**Proteome of uninjured human skin from healthy volunteers (1 to 295 of 1775)**

Healthy volunteers received a small experimental skin incision as a model of acute postsurgical pain. Skin biopsies were also taken from the matching non-incised site on the opposite side, and this page covers those control biopsies. They give a baseline of what whole human skin contains, covering epidermis, dermis and the blood within the tissue.

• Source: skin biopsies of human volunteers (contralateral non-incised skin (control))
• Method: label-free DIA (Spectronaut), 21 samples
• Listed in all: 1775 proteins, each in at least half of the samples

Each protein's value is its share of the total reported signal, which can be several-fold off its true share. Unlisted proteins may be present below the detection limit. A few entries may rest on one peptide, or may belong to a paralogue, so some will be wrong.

gene,protein id,name,share (%),seen in
HBB,P68871,Hemoglobin subunit beta,4.1,21/21
IGHG1,P01857,Immunoglobulin heavy constant gamma 1,3.9,21/21
DCN,P07585,Decorin,3.7,21/21
ACTG1,P63261,"Actin, cytoplasmic 2",3.4,21/21
H4C1,P62805,Histone H4,2.4,21/21
H2AC20/H2AC18,Q16777,Histone H2A type 2-C,2.1,21/21
KRT1,P04264,"Keratin, type II cytoskeletal 1",1.7,21/21
LUM,P51884,Lumican,1.6,21/21
IGKC,P01834,Immunoglobulin kappa constant,1.4,21/21
VIM,P08670,Vimentin,1.3,21/21
COL6A2,P12110,Collagen alpha-2(VI) chain,1.3,21/21
H2BC12/H2BC12L/H2BC5/…,O60814,Histone H2B type 1-K,1.3,21/21
H3C1,P68431,Histone H3.1,1.2,21/21
HBA1,P69905,Hemoglobin subunit alpha,1.2,21/21
TF,P02787,Serotransferrin,1.2,21/21
LGALS7,P47929,Galectin-7,1.1,21/21
COL6A3,P12111,Collagen alpha-3(VI) chain,1.1,21/21
COL6A1,P12109,Collagen alpha-1(VI) chain,1,21/21
COL1A2,P08123,Collagen alpha-2(I) chain,0.98,21/21
ANXA2,P07355,Annexin A2,0.85,21/21
IGLC2/IGLC3,P0DOY2,Immunoglobulin lambda constant 2,0.84,21/21
OGN,P20774,Mimecan,0.77,21/21
SERPINA1,P01009,Alpha-1-antitrypsin,0.77,21/21
IGHG2,P01859,Immunoglobulin heavy constant gamma 2,0.75,21/21
COL1A1,P02452,Collagen alpha-1(I) chain,0.69,21/21
APOA1,P02647,Apolipoprotein A-I,0.66,21/21
GAPDH,P04406,Glyceraldehyde-3-phosphate dehydrogenase,0.56,21/21
LMNA,P02545,Prelamin-A/C,0.52,21/21
ACTA2,P62736,"Actin, aortic smooth muscle",0.52,21/21
YWHAZ,P63104,14-3-3 protein zeta/delta,0.51,21/21
TUBA1B,P68363,Tubulin alpha-1B chain,0.51,21/21
H1-2,P16403,Histone H1.2,0.5,21/21
HPX,P02790,Hemopexin,0.49,21/21
DSP,P15924,Desmoplakin,0.46,21/21
HSPB1,P04792,Heat shock protein beta-1,0.43,21/21
PRELP,P51888,Prolargin,0.4,21/21
H2BC11/H2BC17/H2BC3/…,P06899,Histone H2B type 1-J,0.39,21/21
PPIA,P62937,Peptidyl-prolyl cis-trans isomerase A,0.38,21/21
IGHA1,P01876,Immunoglobulin heavy constant alpha 1,0.37,21/21
PKM,P14618,Pyruvate kinase PKM,0.35,21/21
ENO1,P06733,Alpha-enolase,0.35,21/21
IGLL5,B9A064,Immunoglobulin lambda-like polypeptide 5,0.35,21/21
TUBB4B,P68371,Tubulin beta-4B chain,0.34,21/21
TTR,P02766,Transthyretin,0.33,21/21
LDHA,P00338,L-lactate dehydrogenase A chain,0.32,21/21
COL3A1,P02461,Collagen alpha-1(III) chain,0.31,21/21
FGG,P02679,Fibrinogen gamma chain,0.3,21/21
BGN,P21810,Biglycan,0.29,21/21
IGHA2,A0A0G2JMB2,Immunoglobulin heavy constant alpha 2 (A2m marker),0.29,21/21
PRDX1,Q06830,Peroxiredoxin-1,0.29,21/21
JUP,P14923,Junction plakoglobin,0.28,21/21
SFN,P31947,14-3-3 protein sigma,0.28,21/21
FGB,P02675,Fibrinogen beta chain,0.28,21/21
SPTBN2,O15020,"Spectrin beta chain, non-erythrocytic 2",0.27,21/21
PKP1,Q13835,Plakophilin-1,0.26,21/21
ANXA5,P08758,Annexin A5,0.26,21/21
C3,P01024,Complement C3,0.25,21/21
DSG1,Q02413,Desmoglein-1,0.24,21/21
DPT,Q07507,Dermatopontin,0.24,21/21
PEBP1,P30086,Phosphatidylethanolamine-binding protein 1,0.24,21/21
ORM2,P19652,Alpha-1-acid glycoprotein 2,0.24,21/21
HSPA1A/HSPA1B,P0DMV8,Heat shock 70 kDa protein 1A,0.23,21/21
A2M,P01023,Alpha-2-macroglobulin,0.23,21/21
ALDOA,P04075,Fructose-bisphosphate aldolase A,0.23,21/21
RPS27A,P62979,Ubiquitin-ribosomal protein eS31 fusion protein,0.23,21/21
ATP5F1A,P25705,"ATP synthase F(1) complex subunit alpha, mitochondrial",0.22,21/21
AHNAK,Q09666,Neuroblast differentiation-associated protein AHNAK,0.22,21/21
GSTP1,P09211,Glutathione S-transferase P,0.21,21/21
FLNA,P21333,Filamin-A,0.21,21/21
PGK1,P00558,Phosphoglycerate kinase 1,0.21,21/21
TPI1,P60174,Triosephosphate isomerase,0.2,21/21
GSN,P06396,Gelsolin,0.2,21/21
IGKV4-1,P06312,Immunoglobulin kappa variable 4-1,0.2,21/21
HP,P00738,Haptoglobin,0.2,21/21
HSP90AB1,P08238,Heat shock protein HSP 90-beta,0.19,21/21
ATP5F1B,P06576,"ATP synthase F(1) complex subunit beta, mitochondrial",0.19,21/21
EEF2,P13639,Elongation factor 2,0.19,21/21
FGA,P02671,Fibrinogen alpha chain,0.19,21/21
IGHG4,P01861,Immunoglobulin heavy constant gamma 4,0.18,21/21
ANXA1,P04083,Annexin A1,0.18,21/21
H1-5,P16401,Histone H1.5,0.18,21/21
CA1,P00915,Carbonic anhydrase 1,0.17,21/21
HSPA8,P11142,Heat shock cognate 71 kDa protein,0.17,21/21
SERPINB5,P36952,Serpin B5,0.17,21/21
RPL27A,P46776,Large ribosomal subunit protein uL15,0.17,21/21
SLC25A6,P12236,ADP/ATP translocase 3,0.16,21/21
CFL1,P23528,Cofilin-1,0.16,21/21
TXN,P10599,Thioredoxin,0.16,21/21
IGKV2-28/IGKV2-40/IGKV2D-40/…,A0A075B6P5,Immunoglobulin kappa variable 2-28,0.16,21/21
IGHM,P01871,Immunoglobulin heavy constant mu,0.15,21/21
PRDX2,P32119,Peroxiredoxin-2,0.15,21/21
PFN1,P07737,Profilin-1,0.15,21/21
TUBB,P07437,Tubulin beta chain,0.15,21/21
ACTN1,P12814,Alpha-actinin-1,0.15,21/21
TPSB2/TPSAB1,P20231,Tryptase beta-2,0.15,21/21
DSC1,Q08554,Desmocollin-1,0.15,21/21
ORM1,P02763,Alpha-1-acid glycoprotein 1,0.15,21/21
KRT10,A0A1B0GVI3,"Keratin, type I cytoskeletal 10",0.14,21/21
MDH2,P40926,"Malate dehydrogenase, mitochondrial",0.14,21/21
SOD3,P08294,Extracellular superoxide dismutase [Cu-Zn],0.14,21/21
H1-0,P07305,Histone H1.0,0.14,21/21
IGHG3,P01860,Immunoglobulin heavy constant gamma 3,0.13,21/21
MFAP4,P55083,Microfibril-associated glycoprotein 4,0.13,21/21
HNRNPA2B1,P22626,Heterogeneous nuclear ribonucleoproteins A2/B1,0.13,21/21
SERPINA3,P01011,Alpha-1-antichymotrypsin,0.13,21/21
HBD,P02042,Hemoglobin subunit delta,0.13,21/21
GC,P02774,Vitamin D-binding protein,0.13,21/21
APCS,P02743,Serum amyloid P-component,0.13,21/21
AHSG,P02765,Alpha-2-HS-glycoprotein,0.13,21/21
MYH9,P35579,Myosin-9,0.13,21/21
TGFBI,Q15582,Transforming growth factor-beta-induced protein ig-h3,0.13,21/21
AZGP1,P25311,Zinc-alpha-2-glycoprotein,0.12,21/21
PLEC,Q15149,Plectin,0.12,21/21
MYL6,P60660,Myosin light polypeptide 6,0.12,21/21
IGKV3-20,P01619,Immunoglobulin kappa variable 3-20,0.12,21/21
RDX,P35241,Radixin,0.12,21/21
TUBB3,Q13509,Tubulin beta-3 chain,0.11,21/21
TRIM29,Q14134,Tripartite motif-containing protein 29,0.11,21/21
CBR1,P16152,Carbonyl reductase [NADPH] 1,0.11,21/21
RPS25,P62851,Small ribosomal subunit protein eS25,0.11,21/21
RPS3,P23396,Small ribosomal subunit protein uS3,0.11,21/21
PPL,O60437,Periplakin,0.11,21/21
PRDX6,P30041,Peroxiredoxin-6,0.11,21/21
RPS9,P46781,Small ribosomal subunit protein uS4,0.11,21/21
SRSF7,Q16629,Serine/arginine-rich splicing factor 7,0.11,21/21
ALDH2,P05091,"Aldehyde dehydrogenase, mitochondrial",0.11,21/21
DES,P17661,Desmin,0.11,21/21
HSP90B1,P14625,Endoplasmin,0.11,21/21
SPTA1,P02549,"Spectrin alpha chain, erythrocytic 1",0.1,21/21
RPL34,P49207,Large ribosomal subunit protein eL34,0.1,21/21
EHD2,Q9NZN4,EH domain-containing protein 2,0.1,21/21
HNRNPK,P61978,Heterogeneous nuclear ribonucleoprotein K,0.1,21/21
YWHAE,P62258,14-3-3 protein epsilon,0.1,21/21
DPYSL2,Q16555,Dihydropyrimidinase-related protein 2,0.1,21/21
PDIA3,P30101,Protein disulfide-isomerase A3,0.098,21/21
DSC3,Q14574,Desmocollin-3,0.098,21/21
RPL13,P26373,Large ribosomal subunit protein eL13,0.095,21/21
SBSN,Q6UWP8,Suprabasin,0.093,21/21
NCL,P19338,Nucleolin,0.093,21/21
PRPS2,P11908,Ribose-phosphate pyrophosphokinase 2,0.093,21/21
TNXB,A0A3B3ISX9,Tenascin XB,0.093,21/21
EVPL,Q92817,Envoplakin,0.093,21/21
PGAM1,P18669,Phosphoglycerate mutase 1,0.092,21/21
MDH1,P40925,"Malate dehydrogenase, cytoplasmic",0.092,21/21
ACTG2,P63267,"Actin, gamma-enteric smooth muscle",0.091,21/21
CKB,P12277,Creatine kinase B-type,0.091,21/21
H2AC21,Q8IUE6,Histone H2A type 2-B,0.091,21/21
IGKV3D-11/IGKV3-11,A0A0A0MRZ8,Immunoglobulin kappa variable 3D-11,0.091,21/21
RPS26,P62854,Small ribosomal subunit protein eS26,0.091,21/21
MYH14,Q7Z406,Myosin-14,0.091,21/21
RPL26,P61254,Large ribosomal subunit protein uL24,0.09,21/21
POSTN,Q15063,Periostin,0.09,21/21
ABI3BP,Q7Z7G0,Target of Nesh-SH3,0.089,21/21
IGHV4-61/IGHV4-39/IGHV4-59/…,A0A0C4DH41,Immunoglobulin heavy variable 4-61,0.089,21/21
TALDO1,P37837,Transaldolase,0.088,21/21
HSPA6,P17066,Heat shock 70 kDa protein 6,0.088,21/21
VAT1,Q99536,Synaptic vesicle membrane protein VAT-1 homolog,0.087,21/21
RAC1,P63000,Ras-related C3 botulinum toxin substrate 1,0.087,21/21
HNRNPR,O43390,Heterogeneous nuclear ribonucleoprotein R,0.087,21/21
CTSD,P07339,Cathepsin D,0.086,21/21
EIF4A1,P60842,Eukaryotic initiation factor 4A-I,0.086,21/21
RPS15A,P62244,Small ribosomal subunit protein uS8,0.085,21/21
PRDX5,P30044,"Peroxiredoxin-5, mitochondrial",0.085,21/21
SOD1,P00441,Superoxide dismutase [Cu-Zn],0.084,21/21
EPPK1,P58107,Epiplakin,0.083,21/21
PYGB,P11216,"Glycogen phosphorylase, brain form",0.082,21/21
APOD,P05090,Apolipoprotein D,0.082,21/21
CCT2,P78371,T-complex protein 1 subunit beta,0.081,21/21
CLIC1,O00299,Chloride intracellular channel protein 1,0.081,21/21
APOH,P02749,Beta-2-glycoprotein 1,0.081,21/21
NPM1,P06748,Nucleophosmin,0.081,21/21
NME2,P22392,Nucleoside diphosphate kinase B,0.08,21/21
CAV1,Q03135,Caveolin-1,0.08,21/21
PARK7,Q99497,Parkinson disease protein 7,0.08,21/21
ACTN4,O43707,Alpha-actinin-4,0.079,21/21
TKT,P29401,Transketolase,0.079,21/21
A1BG,P04217,Alpha-1B-glycoprotein,0.079,21/21
CPA3,P15088,Mast cell carboxypeptidase A,0.079,21/21
SERPINC1,P01008,Antithrombin-III,0.078,21/21
RPL13A,P40429,Large ribosomal subunit protein uL13,0.078,21/21
GDI2,P50395,Rab GDP dissociation inhibitor beta,0.078,21/21
PDLIM1,O00151,PDZ and LIM domain protein 1,0.078,21/21
TUBA4A,P68366,Tubulin alpha-4A chain,0.077,21/21
SLC4A1,P02730,Band 3 anion transport protein,0.077,21/21
CLU,P10909,Clusterin,0.077,21/21
GLUD1,P00367,"Glutamate dehydrogenase 1, mitochondrial",0.076,21/21
ATP5MF,P56134,"ATP synthase F(0) complex subunit f, mitochondrial",0.076,21/21
LGALS1,P09382,Galectin-1,0.075,21/21
RPL4,P36578,Large ribosomal subunit protein uL4,0.075,21/21
ARF3/ARF1,P61204,ADP-ribosylation factor 3,0.074,21/21
MYH11,P35749,Myosin-11,0.074,21/21
CALM1/CALM2/CALM3,P0DP23,Calmodulin-1,0.074,21/21
ATP1A1,P05023,Sodium/potassium-transporting ATPase subunit alpha-1,0.073,21/21
VCP,P55072,Transitional endoplasmic reticulum ATPase,0.073,21/21
CP,P00450,Ceruloplasmin,0.073,21/21
A0A2Q2TTZ9,A0A2Q2TTZ9,,0.073,21/21
HNRNPA1,P09651,Heterogeneous nuclear ribonucleoprotein A1,0.072,21/21
ANXA4,P09525,Annexin A4,0.071,21/21
FASN,P49327,Fatty acid synthase,0.071,21/21
ADH1B,P00325,All-trans-retinol dehydrogenase [NAD(+)] ADH1B,0.071,21/21
GSTO1,P78417,Glutathione S-transferase omega-1,0.07,21/21
RPS18,P62269,Small ribosomal subunit protein uS13,0.07,21/21
FN1,P02751,Fibronectin,0.07,21/21
RPS7,P62081,Small ribosomal subunit protein eS7,0.07,21/21
RPS16,P62249,Small ribosomal subunit protein uS9,0.07,21/21
RPL24,P83731,Large ribosomal subunit protein eL24,0.069,21/21
CLTC,Q00610,Clathrin heavy chain 1,0.068,21/21
IGLV1-47,P01700,Immunoglobulin lambda variable 1-47,0.068,21/21
GPI,P06744,Glucose-6-phosphate isomerase,0.067,21/21
MYL12B/MYL12A,O14950,Myosin regulatory light chain 12B,0.067,21/21
RACK1,P63244,Small ribosomal subunit protein RACK1,0.066,21/21
VTN,P04004,Vitronectin,0.066,21/21
APOB,P04114,Apolipoprotein B-100,0.065,21/21
LY6D,Q14210,Lymphocyte antigen 6D,0.065,21/21
RNH1,P13489,Ribonuclease inhibitor,0.065,21/21
BLMH,Q13867,Bleomycin hydrolase,0.065,21/21
KNG1,P01042,Kininogen-1,0.065,21/21
COL14A1,Q05707,Collagen alpha-1(XIV) chain,0.065,21/21
ANXA6,P08133,Annexin A6,0.065,21/21
AMBP,P02760,Protein AMBP,0.064,21/21
HSPA5,P11021,Endoplasmic reticulum chaperone BiP,0.064,21/21
FKBP1A,P62942,Peptidyl-prolyl cis-trans isomerase FKBP1A,0.064,21/21
HNRNPC,P07910,Heterogeneous nuclear ribonucleoproteins C1/C2,0.064,21/21
FLNB,O75369,Filamin-B,0.064,21/21
HSP90AA1,P07900,Heat shock protein HSP 90-alpha,0.063,21/21
DCD,P81605,Dermcidin,0.063,21/21
MSN,P26038,Moesin,0.063,21/21
VCL,P18206,Vinculin,0.063,21/21
P4HB,P07237,Protein disulfide-isomerase,0.063,21/21
RPLP1,P05386,Large ribosomal subunit protein P1,0.063,21/21
RAN,P62826,GTP-binding nuclear protein Ran,0.062,21/21
CAP1,Q01518,Adenylyl cyclase-associated protein 1,0.061,21/21
AHNAK2,Q8IVF2,Protein AHNAK2,0.061,21/21
RPL22,P35268,Large ribosomal subunit protein eL22,0.061,21/21
SRSF2,Q01130,Serine/arginine-rich splicing factor 2,0.061,21/21
HNRNPA3,P51991,Heterogeneous nuclear ribonucleoprotein A3,0.06,21/21
SRSF3,P84103,Serine/arginine-rich splicing factor 3,0.06,21/21
HADHB,P55084,"Trifunctional enzyme subunit beta, mitochondrial",0.06,21/21
ALDOC,P09972,Fructose-bisphosphate aldolase C,0.06,21/21
SLC25A3,Q00325,Solute carrier family 25 member 3,0.059,21/21
MT-CO2,P00403,Cytochrome c oxidase subunit 2,0.059,21/21
SERPING1,P05155,Plasma protease C1 inhibitor,0.059,21/21
PPIB,P23284,Peptidyl-prolyl cis-trans isomerase B,0.059,21/21
F13A1,P00488,Coagulation factor XIII A chain,0.059,21/21
TPM1,P09493,Tropomyosin alpha-1 chain,0.059,21/21
RPLP0,P05388,Large ribosomal subunit protein uL10,0.059,21/21
HNRNPH2,P55795,Heterogeneous nuclear ribonucleoprotein H2,0.058,21/21
HNRNPU,Q00839,Heterogeneous nuclear ribonucleoprotein U,0.058,21/21
PLG,P00747,Plasminogen,0.058,21/21
LGALS3,P17931,Galectin-3,0.058,21/21
APOA4,P06727,Apolipoprotein A-IV,0.058,21/21
IGKV1-5,P01602,Immunoglobulin kappa variable 1-5,0.057,21/21
CASP14,P31944,Caspase-14,0.057,21/21
CAVIN1,Q6NZI2,Caveolae-associated protein 1,0.057,21/21
PLS3,P13797,Plastin-3,0.056,21/21
CNN1,P51911,Calponin-1,0.056,21/21
RPL12,P30050,Large ribosomal subunit protein uL11,0.056,21/21
HSPD1,P10809,"60 kDa heat shock protein, mitochondrial",0.056,21/21
CSRP1,P21291,Cysteine and glycine-rich protein 1,0.055,21/21
EEF1B2,P24534,Elongation factor 1-beta,0.055,21/21
RTN4,Q9NQC3,Reticulon-4,0.055,21/21
RSL1D1,O76021,Ribosomal L1 domain-containing protein 1,0.055,21/21
H3-3A,P84243,Histone H3.3,0.054,20/21
RHOC,P08134,Rho-related GTP-binding protein RhoC,0.054,21/21
RPL23A,P62750,Large ribosomal subunit protein uL23,0.054,21/21
PKP3,Q9Y446,Plakophilin-3,0.053,21/21
RPL7,P18124,Large ribosomal subunit protein uL30,0.053,21/21
MYL9,P24844,Myosin regulatory light polypeptide 9,0.053,21/21
TUBB2A,Q13885,Tubulin beta-2A chain,0.053,21/21
ITIH2,P19823,Inter-alpha-trypsin inhibitor heavy chain H2,0.053,21/21
CTSG,P08311,Cathepsin G,0.053,21/21
IQGAP1,P46940,Ras GTPase-activating-like protein IQGAP1,0.053,21/21
YWHAB,P31946,14-3-3 protein beta/alpha,0.053,21/21
S100A10,P60903,Protein S100-A10,0.052,21/21
SRSF1,Q07955,Serine/arginine-rich splicing factor 1,0.052,21/21
RPL11,P62913,Large ribosomal subunit protein uL5,0.052,21/21
ARPC4,P59998,Actin-related protein 2/3 complex subunit 4,0.052,21/21
CAT,P04040,Catalase,0.051,21/21
RPL8,P62917,Large ribosomal subunit protein uL2,0.051,21/21
PHGDH,O43175,D-3-phosphoglycerate dehydrogenase,0.051,21/21
CALR,P27797,Calreticulin,0.051,21/21
MACROH2A1,O75367,Core histone macro-H2A.1,0.051,21/21
BLVRB,P30043,Flavin reductase (NADPH),0.051,21/21
AQP5,P55064,Aquaporin-5,0.051,20/21
RPS6,P62753,Small ribosomal subunit protein eS6,0.05,21/21
RPS4X,P62701,"Small ribosomal subunit protein eS4, X isoform",0.05,21/21
CA2,P00918,Carbonic anhydrase 2,0.05,21/21
OLFML1,Q6UWY5,Olfactomedin-like protein 1,0.05,21/21
SH3BGRL3,Q9H299,SH3 domain-binding glutamic acid-rich-like protein 3,0.05,21/21
B4E1Z4,B4E1Z4,Complement C2,0.049,21/21
ITIH1,P19827,Inter-alpha-trypsin inhibitor heavy chain H1,0.049,21/21
SPTAN1,Q13813,"Spectrin alpha chain, non-erythrocytic 1",0.049,21/21
H2AZ1/H2AZ2,P0C0S5,Histone H2A.Z,0.049,21/21
FSCN1,Q16658,Fascin,0.049,21/21
RPS14,P62263,Small ribosomal subunit protein uS11,0.049,21/21

The most abundant proteins mix dermal matrix components (decorin, lumican, mimecan, collagens I, III and VI) with epidermal keratin 1 and galectin-7, alongside histones and cytoskeletal actins. Hemoglobin, immunoglobulins, transferrin, alpha-1-antitrypsin and apolipoprotein A-I also rank near the top, because skin biopsies carry blood and interstitial fluid.